## SULT1A1 (Sulfotransferase), Canis lupus

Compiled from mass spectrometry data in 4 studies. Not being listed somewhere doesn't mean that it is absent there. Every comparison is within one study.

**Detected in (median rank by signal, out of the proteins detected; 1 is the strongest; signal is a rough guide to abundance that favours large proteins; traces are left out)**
  SI-6 cells (Canis lupus familiaris with Influenza A virus)  no. 270 of 1300 (1 study)
  MDCK cells (Canis lupus familiaris with Influenza A virus)  no. 270 of 1300 (1 study)
  endothelial colony-forming cells  no. 810 of 7200 (1 study)

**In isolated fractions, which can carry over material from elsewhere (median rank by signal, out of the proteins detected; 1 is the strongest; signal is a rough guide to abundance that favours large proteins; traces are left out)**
  distal colon, mucus  no. 180 of 3600 (1 study)
  proximal colon, mucus  no. 260 of 3200 (1 study)
  jejunum, mucus  no. 290 of 3500 (1 study)
  ileum, mucus  no. 440 of 3100 (1 study)
  dog uterine stromal cells, extracellular vesicles  no. 410 of 2200 (1 study)
  duodenum, mucus  no. 520 of 3300 (1 study)